## Embryo compared with bran in mature oat (Avena sativa) grain (rows 1–218 of 1310)

The embryo and the bran were cut by hand from sections of mature, dry oat grains, with the regions guided by MALDI metabolite imaging. The bran comprises the seed coat, aleurone and sub-aleurone layers. The embryo holds the tissues that grow into the seedling, prepared for desiccation by late embryogenesis abundant (LEA) proteins.

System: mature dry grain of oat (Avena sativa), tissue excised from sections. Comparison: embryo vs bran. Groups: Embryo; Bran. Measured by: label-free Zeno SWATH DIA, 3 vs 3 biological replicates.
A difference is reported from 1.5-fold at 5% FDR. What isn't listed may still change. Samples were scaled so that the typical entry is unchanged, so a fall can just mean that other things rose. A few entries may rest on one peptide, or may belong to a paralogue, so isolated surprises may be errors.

Of 2751 proteins compared, 650 were higher and 660 lower in “Embryo” than in “Bran”.

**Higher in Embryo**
* EMB5 – Late embryogenesis abundant protein EMB564 from Zea mays | 74-fold, 3/3 agree
* Os12g0114500 – Non-specific lipid-transfer protein 4 from Oryza sativa | 39-fold, 3/3 agree
* TPRP-F1 – 36.4 kDa proline-rich protein from Solanum lycopersicum | 34-fold, 3/3 agree
* TIP2-2 – Probable aquaporin TIP2-2 from Oryza sativa | 29-fold, 3/3 agree
* LTP3 – Probable non-specific lipid-transfer protein 3 from Triticum aestivum | 28-fold, 3/3 agree
* EMH2 – Em protein H2 from Triticum aestivum | 18-fold, 3/3 agree
* B19.4 – Late embryogenesis abundant protein B19.4 from Hordeum vulgare | 15-fold, 3/3 agree
* IBB1 – Bowman-Birk type trypsin inhibitor TI1 from Coix lacryma-jobi | 15-fold, 3/3 agree
* LTP2-A – Non-specific lipid-transfer protein 2A from Oryza sativa | 13-fold, 3/3 agree
* PIP2-3 – Probable aquaporin PIP2-3 from Oryza sativa | 12-fold, 3/3 agree
* MLP423 – MLP-like protein 423 from Arabidopsis thaliana | 10-fold, 3/3 agree
* LTP2-B – Non-specific lipid-transfer protein 2B from Oryza sativa | 8.7-fold, 3/3 agree
* UGT73E1 – UDP-glycosyltransferase 73E1 from Stevia rebaudiana | 7.7-fold, 3/3 agree
* TIP1-1 – Aquaporin TIP1-1 from Zea mays | 7.5-fold, 3/3 agree
* DUT – Deoxyuridine 5'-triphosphate nucleotidohydrolase from Oryza sativa | 7-fold, 3/3 agree
* ISA3 – Isoamylase 3, chloroplastic from Oryza sativa | 5.9-fold, 3/3 agree
* DIR1 – Dirigent protein 1 from Arabidopsis thaliana | 5.7-fold, 3/3 agree
* nol6 – Nucleolar protein 6 from Xenopus laevis | 5.7-fold, 3/3 agree
* RPS9M – Small ribosomal subunit protein uS9m from Arabidopsis thaliana | 5.4-fold, 3/3 agree
* HMGL – HMG1/2-like protein from Vicia faba | 5.2-fold, 3/3 agree
* RFC3 – Replication factor C subunit 3 from Oryza sativa | 5.2-fold, 3/3 agree
* SP1L2 – Protein SPIRAL1-like 2 from Arabidopsis thaliana | 5.1-fold, 3/3 agree
* FIGL1 – ATPase family AAA domain-containing protein FIGL1 from Arabidopsis thaliana | 5.1-fold, 3/3 agree
* AVESA.00001b.r3.1Cg0001316 – uncharacterized | 5.1-fold, 3/3 agree
* PIP1-5 – Aquaporin PIP1-5 from Zea mays | 5.1-fold, 3/3 agree
* AVESA.00001b.r3.1Ag0002043 – uncharacterized | 5.1-fold, 3/3 agree
* PMLN – Peamaclein from Prunus persica | 5-fold, 3/3 agree
* FEN1a – Flap endonuclease 1-A from Oryza sativa | 4.8-fold, 3/3 agree
* spast – Spastin from Danio rerio | 4.7-fold, 3/3 agree
* AVESA.00001b.r3.1Dg0000659 – uncharacterized | 4.5-fold, 3/3 agree
* MAP65-1 – 65-kDa microtubule-associated protein 1 from Arabidopsis thaliana | 4.5-fold, 3/3 agree
* GAD – Glutamate decarboxylase from Petunia hybrida | 4.5-fold, 3/3 agree
* At2g37990 – Ribosome biogenesis regulatory protein homolog from Arabidopsis thaliana | 4.5-fold, 3/3 agree
* PDC2 – Pyruvate decarboxylase 2 from Oryza sativa | 4.4-fold, 3/3 agree
* PFK6 – ATP-dependent 6-phosphofructokinase 6 from Arabidopsis thaliana | 4.4-fold, 3/3 agree
* WDR12 – Ribosome biogenesis protein WDR12 homolog from Oryza sativa | 4.3-fold, 3/3 agree
* MMT1 – Methionine S-methyltransferase from Hordeum vulgare | 4.2-fold, 3/3 agree
* Os01g0513800 – Ribosome production factor 2 homolog from Oryza sativa | 4.2-fold, 3/3 agree
* HSP18.6 – 18.6 kDa class III heat shock protein from Oryza sativa | 4.1-fold, 3/3 agree
* AVESA.00001b.r3.4Dg0003862 – uncharacterized | 4.1-fold, 3/3 agree
* ACBP3 – Acyl-CoA-binding domain-containing protein 3 from Oryza sativa | 4.1-fold, 3/3 agree
* Dek – Protein DEK from Mus musculus | 4-fold, 3/3 agree
* Os03g0668900 – Acidic leucine-rich nuclear phosphoprotein 32-related protein 2 from Oryza sativa | 4-fold, 3/3 agree
* Os12g0611200 – DEAD-box ATP-dependent RNA helicase 9 from Oryza sativa | 4-fold, 3/3 agree
* AVESA.00001b.r3.2Cg0002736 – uncharacterized | 4-fold, 3/3 agree
* AGO4A – Protein argonaute 4A from Oryza sativa | 4-fold, 3/3 agree
* AVESA.00001b.r3.1Ag0000683 – uncharacterized | 4-fold, 3/3 agree
* PV42A – SNF1-related protein kinase regulatory subunit gamma-like PV42a from Arabidopsis thaliana | 4-fold, 3/3 agree
* HSP26.2 – 26.2 kDa heat shock protein, mitochondrial from Oryza sativa | 3.9-fold, 3/3 agree
* At4g35850 – Pentatricopeptide repeat-containing protein At4g35850, mitochondrial from Arabidopsis thaliana | 3.8-fold, 3/3 agree
* Sas10 – Something about silencing protein 10 from Drosophila melanogaster | 3.8-fold, 3/3 agree
* H1 – Histone H1 from Solanum pennellii | 3.8-fold, 3/3 agree
* SMP1 – SEED MATURATION PROTEIN 1 from Arabidopsis thaliana | 3.7-fold, 3/3 agree
* RFC5 – Replication factor C subunit 5 from Oryza sativa | 3.7-fold, 3/3 agree
* Ltv1 – Protein LTV1 homolog from Rattus norvegicus | 3.7-fold, 3/3 agree
* FIB1 – rRNA 2'-O-methyltransferase fibrillarin 1 from Arabidopsis thaliana | 3.7-fold, 3/3 agree
* SH3P2 – SH3 domain-containing protein 2 from Arabidopsis thaliana | 3.7-fold, 2/2 agree
* At2g37230 – Large ribosomal subunit protein mL102 (rPPR5) from Arabidopsis thaliana | 3.6-fold, 3/3 agree
* HXK8 – Hexokinase-8 from Oryza sativa | 3.6-fold, 3/3 agree
* At5g47570 – NADH dehydrogenase [ubiquinone] 1 beta subcomplex subunit 8, mitochondrial from Arabidopsis thaliana | 3.6-fold, 3/3 agree
* SPT6 – Transcription elongation factor SPT6 homolog from Arabidopsis thaliana | 3.6-fold, 3/3 agree
* ORRM2 – Organelle RRM domain-containing protein 2, mitochondrial from Arabidopsis thaliana | 3.6-fold, 3/3 agree
* rpsR – Small ribosomal subunit protein bS18 from Thermus thermophilus | 3.6-fold, 3/3 agree
* AVESA.00001b.r3.5Ag0000454 – uncharacterized | 3.6-fold, 3/3 agree
* KU80 – ATP-dependent DNA helicase 2 subunit KU80 from Oryza sativa | 3.5-fold, 3/3 agree
* Os02g0576700 – NAP1-related protein 2 from Oryza sativa | 3.5-fold, 3/3 agree
* RFC1 – Replication factor C subunit 1 from Oryza sativa | 3.5-fold, 3/3 agree
* AVESA.00001b.r3.1Ag0000579 – uncharacterized | 3.5-fold, 3/3 agree
* CIB22 – NADH dehydrogenase [ubiquinone] 1 beta subcomplex subunit 9 from Arabidopsis thaliana | 3.5-fold, 3/3 agree
* PMGI – 2,3-bisphosphoglycerate-independent phosphoglycerate mutase from Ricinus communis | 3.5-fold, 3/3 agree
* AVESA.00001b.r3.5Ag0002841 – uncharacterized | 3.5-fold, 3/3 agree
* TOM7-1 – Mitochondrial import receptor subunit TOM7-1 from Solanum tuberosum | 3.5-fold, 3/3 agree
* SCC3 – Sister-chromatid cohesion protein 3 from Arabidopsis thaliana | 3.4-fold, 3/3 agree
* Mgst3 – Glutathione S-transferase 3, mitochondrial from Mus musculus | 3.4-fold, 3/3 agree
* HSP24.1 – 24.1 kDa heat shock protein, mitochondrial from Oryza sativa | 3.4-fold, 3/3 agree
* MORF8 – Multiple organellar RNA editing factor 8, chloroplastic/mitochondrial from Arabidopsis thaliana | 3.4-fold, 3/3 agree
* HTD1 – Protein HEAT STRESS TOLERANT DWD 1 from Arabidopsis thaliana | 3.4-fold, 3/3 agree
* APUM24 – Pumilio homolog 24 from Arabidopsis thaliana | 3.4-fold, 3/3 agree
* APF2 – Aspartyl protease family protein 2 from Arabidopsis thaliana | 3.4-fold, 3/3 agree

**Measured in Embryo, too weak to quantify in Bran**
* CAD8B – Probable cinnamyl alcohol dehydrogenase 8B from Oryza sativa | 3/3 replicates
* AVESA.00001b.r3.2Dg0003652 – uncharacterized | 3/3 replicates
* AVESA.00001b.r3.5Ag0001257 – uncharacterized | 3/3 replicates
* EXPA5 – Expansin-A5 from Oryza sativa | 3/3 replicates
* HMGL – HMG1/2-like protein from Ipomoea nil | 3/3 replicates
* RPL12-1/RPL12-2 – Large ribosomal subunit protein bL12cz from Secale cereale | 3/3 replicates
* AVESA.00001b.r3.2Ag0001093 – uncharacterized | 3/3 replicates
* AHL10 – AT-hook motif nuclear-localized protein 10 from Arabidopsis thaliana | 3/3 replicates
* AVESA.00001b.r3.6Ag0001551 – uncharacterized | 3/3 replicates
* CEBIP – Chitin elicitor-binding protein from Oryza sativa | 3/3 replicates
* OsI_35671 – PHD finger protein ALFIN-LIKE 8 from Oryza sativa | 3/3 replicates
* PIP1-2 – Probable aquaporin PIP1-2 from Oryza sativa | 3/3 replicates
* Os01g0164500 – DEAD-box ATP-dependent RNA helicase 18 from Oryza sativa | 3/3 replicates
* AVESA.00001b.r3.6Dg0001240 – uncharacterized | 3/3 replicates
* BABL – Chemocyanin from Lilium longiflorum | 3/3 replicates
* AVESA.00001b.r3.5Cg0003387 – uncharacterized | 3/3 replicates
* MLH1 – DNA mismatch repair protein MLH1 from Arabidopsis thaliana | 3/3 replicates
* SPIN1 – KH domain-containing protein SPIN1 from Oryza sativa | 3/3 replicates
* PARP3 – Protein ADP-ribosyltransferase PARP3 from Oryza sativa | 3/3 replicates
* NOB1 – RNA-binding NOB1-like protein from Arabidopsis thaliana | 3/3 replicates
* AVESA.00001b.r3.5Cg0000666 – uncharacterized | 3/3 replicates
* At3g28510 – AAA-ATPase At3g28510 from Arabidopsis thaliana | 3/3 replicates
* EXPB3/EXPB6 – Expansin-B3 from Oryza sativa | 3/3 replicates
* exosc3 – Putative exosome complex component rrp40 from Dictyostelium discoideum | 3/3 replicates
* rplL – Large ribosomal subunit protein bL12 from Liberibacter africanus | 3/3 replicates
* At5g55050 – GDSL esterase/lipase At5g55050 from Arabidopsis thaliana | 3/3 replicates
* fam32al – Protein FAM32A-like from Danio rerio | 3/3 replicates
* NR – Noroxomaritidine/norcraugsodine reductase from Narcissus aff. | 3/3 replicates
* rplQ – Large ribosomal subunit protein bL17 from Magnetococcus marinus | 3/3 replicates
* LTPG14 – Non-specific lipid transfer protein GPI-anchored 14 from Arabidopsis thaliana | 3/3 replicates
* AVESA.00001b.r3.5Ag0001708 – uncharacterized | 3/3 replicates
* BAG1 – BAG family molecular chaperone regulator 8, chloroplastic from Arabidopsis thaliana | 3/3 replicates
* ICP55 – Intermediate cleaving peptidase 55, mitochondrial from Arabidopsis thaliana | 3/3 replicates
* A6 – Probable glucan endo-1,3-beta-glucosidase A6 from Arabidopsis thaliana | 3/3 replicates
* HLP – Large ribosomal subunit protein uL14mz from Arabidopsis thaliana | 3/3 replicates
* COX5B-2 – Cytochrome c oxidase subunit 5b-2, mitochondrial from Arabidopsis thaliana | 3/3 replicates
* AVESA.00001b.r3.5Cg0000110 – uncharacterized | 3/3 replicates
* EIF4B3 – Eukaryotic translation initiation factor 4B3 from Arabidopsis thaliana | 3/3 replicates
* CLPP4 – ATP-dependent Clp protease proteolytic subunit 4, chloroplastic from Arabidopsis thaliana | 3/3 replicates
* AVESA.00001b.r3.4Cg0003182 – uncharacterized | 3/3 replicates
* OsI_07694 – PHD finger protein ALFIN-LIKE 7 from Oryza sativa | 3/3 replicates
* P85 – Senescence/dehydration-associated protein At4g35985, chloroplastic from Arabidopsis thaliana | 3/3 replicates
* AVESA.00001b.r3.5Dg0001870 – uncharacterized | 3/3 replicates
* Isy1 – Pre-mRNA-splicing factor ISY1 homolog from Rattus norvegicus | 3/3 replicates
* AVESA.00001b.r3.1Dg0001019 – uncharacterized | 3/3 replicates
* mrpl19 – Large ribosomal subunit protein uL11m from Schizosaccharomyces pombe | 3/3 replicates
* AVESA.00001b.r3.3Ag0001527 – uncharacterized | 3/3 replicates
* PWP2 – Periodic tryptophan protein 2 from Arabidopsis thaliana | 3/3 replicates
* RPB7 – DNA-directed RNA polymerase II subunit RPB7 from Glycine max | 3/3 replicates
* POSF21 – Probable transcription factor PosF21 from Arabidopsis thaliana | 3/3 replicates
* NUG2 – Nuclear/nucleolar GTPase 2 from Oryza sativa | 3/3 replicates
* SSIIIA – Soluble starch synthase 3a, chloroplastic/amyloplastic from Oryza sativa | 3/3 replicates
* CLPR4 – ATP-dependent Clp protease proteolytic subunit-related protein 4, chloroplastic from Arabidopsis thaliana | 3/3 replicates
* PROCB – Profilin-3 from Olea europaea | 3/3 replicates
* trmt10a – tRNA methyltransferase 10 homolog A from Xenopus tropicalis | 3/3 replicates
* AVESA.00001b.r3.7Cg0000418 – uncharacterized | 3/3 replicates

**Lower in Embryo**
* CHI1 – 26 kDa endochitinase 1 from Hordeum vulgare | 210-fold, 3/3 agree
* Os02g0637000 – Putative ripening-related protein 2 from Oryza sativa | 190-fold, 3/3 agree
* PR12 – Pathogenesis-related protein PRB1-2 from Hordeum vulgare | 170-fold, 3/3 agree
* Zlp – Zeamatin from Zea mays | 47-fold, 3/3 agree
* IAAT – Alpha-amylase/trypsin inhibitor from Eleusine coracana | 46-fold, 3/3 agree
* OBL1 – Triacylglycerol lipase OBL1 from Arabidopsis thaliana | 40-fold, 2/2 agree
* RASTL-2/RASTL-3 – Thaumatin-like pathogenesis-related protein 2 from Avena sativa | 38-fold, 3/3 agree
* IAA1 – Alpha-amylase inhibitor 0.19 from Triticum aestivum | 34-fold, 3/3 agree
* PR4B – Wheatwin-2 from Triticum aestivum | 32-fold, 3/3 agree
* PPDK1 – Pyruvate, phosphate dikinase 1, chloroplastic from Oryza sativa | 31-fold, 3/3 agree
* IAT2 – Alpha-amylase/trypsin inhibitor CMb from Hordeum vulgare | 29-fold, 3/3 agree
* IAAC2 – Alpha-amylase/trypsin inhibitor CM2 from Triticum aestivum | 29-fold, 3/3 agree
* IAT1 – Alpha-amylase/trypsin inhibitor CMa from Hordeum vulgare | 27-fold, 3/3 agree
* SS2 – Sucrose synthase 2 from Hordeum vulgare | 27-fold, 3/3 agree
* OBL1 – Triacylglycerol lipase OBL1 from Nicotiana tabacum | 25-fold, 3/3 agree
* SPZ2B – Serpin-Z2B from Triticum aestivum | 25-fold, 3/3 agree
* IMA1 – Alpha-amylase inhibitor 0.28 from Triticum aestivum | 24-fold, 3/3 agree
* SUS1 – Sucrose synthase 1 from Oryza sativa | 23-fold, 3/3 agree
* GDBB – Gamma-gliadin B from Triticum aestivum | 22-fold, 3/3 agree
* AVEN – Avenin from Avena sativa | 22-fold, 3/3 agree
* Cht5 – Chitinase 5 from Oryza sativa | 21-fold, 3/3 agree
* WAXY – Granule-bound starch synthase 1, chloroplastic/amyloplastic from Hordeum vulgare | 21-fold, 3/3 agree
* ENL1 – Early nodulin-like protein 1 | 21-fold, 3/3 agree
* GLU-D1-2B – Glutenin, high molecular weight subunit DY10 from Triticum aestivum | 20-fold, 3/3 agree
* AGI – Root-specific lectin from Hordeum vulgare | 20-fold, 3/3 agree
* FRK2 – Fructokinase-2 from Oryza sativa | 19-fold, 3/3 agree
* RA5 – Seed allergenic protein RA5 from Oryza sativa | 19-fold, 3/3 agree
* GILT – Gamma-interferon-responsive lysosomal thiol protein from Arabidopsis thaliana | 19-fold, 3/3 agree
* PINB – Puroindoline-B from Triticum aestivum | 19-fold, 3/3 agree
* PXG1 – Peroxygenase 1 from Avena sativa | 18-fold, 3/3 agree
* EX1 – Protein EXECUTER 1, chloroplastic from Oryza sativa | 18-fold, 2/2 agree
* AVESA.00001b.r3.4Ag0002569 – uncharacterized | 18-fold, 2/2 agree
* alaXL – Alanyl-tRNA editing protein AlaX-L from Pyrococcus horikoshii | 17-fold, 3/3 agree
* AVESA.00001b.r3.7Cg0001758 – uncharacterized | 17-fold, 3/3 agree
* APX2 – L-ascorbate peroxidase 2, cytosolic from Oryza sativa | 16-fold, 3/3 agree
* ICL – Isocitrate lyase from Oryza sativa | 16-fold, 3/3 agree
* Os11g0303600 – Flavonoid O-methyltransferase-like protein Os11g0303600 from Oryza sativa | 15-fold, 2/2 agree
* SSG2 – 12S seed storage globulin 2 from Avena sativa | 15-fold, 3/3 agree
* SSG1 – 12S seed storage globulin 1 from Avena sativa | 15-fold, 3/3 agree
* Os02g0642300 – Probable ascorbate-specific transmembrane electron transporter 1 from Arabidopsis thaliana | 15-fold, 2/2 agree
* AVESA.00001b.r3.2Dg0001184 – uncharacterized | 14-fold, 2/2 agree
* Os05g0567100 – Aspartic proteinase oryzasin-1 from Oryza sativa | 14-fold, 3/3 agree
* AVESA.00001b.r3.4Ag0000607 – uncharacterized | 14-fold, 3/3 agree
* VSR2 – Vacuolar-sorting receptor 2 from Arabidopsis thaliana | 14-fold, 2/2 agree
* AVE3 – Avenin-3 from Avena sativa | 14-fold, 3/3 agree
* SBE1 – 1,4-alpha-glucan-branching enzyme 2, chloroplastic/amyloplastic from Zea mays | 14-fold, 3/3 agree
* AVESA.00001b.r3.2Cg0002002 – uncharacterized | 13-fold, 2/2 agree
* Os05g0499100 – 19 kDa globulin from Oryza sativa | 13-fold, 3/3 agree
* MFT1 – Protein MOTHER of FT and TFL1 homolog 1 from Oryza sativa | 13-fold, 3/3 agree
* HEXO1 – Beta-hexosaminidase 1 from Arabidopsis thaliana | 13-fold, 3/3 agree
* desi1 – Desumoylating isopeptidase 1 from Xenopus laevis | 13-fold, 3/3 agree
* E13B – Glucan endo-1,3-beta-glucosidase GII from Hordeum vulgare | 12-fold, 3/3 agree
* IAA – Alpha-amylase/trypsin inhibitor from Hordeum vulgare | 12-fold, 3/3 agree
* ACR3 – ACT domain-containing protein ACR3 from Arabidopsis thaliana | 12-fold, 3/3 agree
* At2g24580 – Probable sarcosine oxidase from Arabidopsis thaliana | 12-fold, 3/3 agree
* Os04g0452000 – Probable protein phosphatase 2C 41 from Oryza sativa | 12-fold, 3/3 agree
* PHSL1 – Alpha-1,4 glucan phosphorylase L-1 isozyme, chloroplastic/amyloplastic from Solanum tuberosum | 12-fold, 2/2 agree
* SBE1 – 1,4-alpha-glucan-branching enzyme, chloroplastic/amyloplastic from Oryza sativa | 12-fold, 3/3 agree
* APG – GDSL esterase/lipase APG from Arabidopsis thaliana | 11-fold, 2/2 agree
* PAZ7 – Serpin-Z7 from Hordeum vulgare | 11-fold, 3/3 agree
* LTP1 – Non-specific lipid-transfer protein 1 from Hordeum vulgare | 11-fold, 3/3 agree
* RABA3 – Ras-related protein RABA3 from Arabidopsis thaliana | 10-fold, 2/2 agree
* pptH – [Acyl-carrier-protein] phosphodiesterase PptH from Mycobacterium tuberculosis | 10-fold, 3/3 agree
* PHS1 – Alpha-glucan phosphorylase 1 from Arabidopsis thaliana | 10-fold, 3/3 agree
* VPE1 – Vacuolar-processing enzyme beta-isozyme 1 from Oryza sativa | 10-fold, 3/3 agree
* STP-1 – Alpha-1,4 glucan phosphorylase L-2 isozyme, chloroplastic/amyloplastic from Solanum tuberosum | 10-fold, 3/3 agree
* At5g58090 – Glucan endo-1,3-beta-glucosidase 6 from Arabidopsis thaliana | 9.9-fold, 3/3 agree
* ADT2 – Arogenate dehydratase 2 from Petunia hybrida | 9.6-fold, 3/3 agree
* UP3 – Stress-response A/B barrel domain-containing protein UP3 from Arabidopsis thaliana | 9.4-fold, 3/3 agree
* AVESA.00001b.r3.7Ag0001806 – uncharacterized | 9.2-fold, 3/3 agree
* PDIL1-4 – Protein disulfide isomerase-like 1-4 from Oryza sativa | 9.2-fold, 3/3 agree
* PI21 – Protein PYRICULARIA ORYZAE RESISTANCE 21 from Oryza sativa | 9-fold, 3/3 agree
* DPE1 – 4-alpha-glucanotransferase DPE1, chloroplastic/amyloplastic from Oryza sativa | 8.9-fold, 3/3 agree
* PATL5 – Patellin-5 from Arabidopsis thaliana | 8.9-fold, 3/3 agree
* MKK2 – Mitogen-activated protein kinase kinase 2 from Arabidopsis thaliana | 8.8-fold, 3/3 agree
* Os07g0281700 – Putative aldehyde oxidase-like protein from Oryza sativa | 8.6-fold, 3/3 agree
* MGL – Methionine gamma-lyase from Arabidopsis thaliana | 8.5-fold, 3/3 agree
* RST1 – Protein RST1 from Arabidopsis thaliana | 8.4-fold, 3/3 agree
* OPR12 – Putative 12-oxophytodienoate reductase 12 from Oryza sativa | 8.3-fold, 3/3 agree
* PYL3 – Abscisic acid receptor PYL3 from Oryza sativa | 8.2-fold, 2/2 agree

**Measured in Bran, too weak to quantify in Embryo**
* SPE1 – Arginine decarboxylase from Avena sativa | 3/3 replicates
* MAN9 – Putative mannan endo-1,4-beta-mannosidase 9 from Oryza sativa | 3/3 replicates
* At3g05170 – Phosphoglycerate mutase-like protein AT74 from Arabidopsis thaliana | 3/3 replicates

The embryo carries more LEA and Em proteins, non-specific lipid-transfer proteins and aquaporins of the TIP and PIP families, which fits a desiccation-tolerant living tissue. The bran has far more defence proteins (chitinases, zeamatin, thaumatin-like protein, wheatwin-2), alpha-amylase/trypsin inhibitors and prolamin-type storage proteins. Because the bran includes sub-aleurone and may carry adjoining endosperm, part of its storage-protein and starch-enzyme signal may come from that tissue.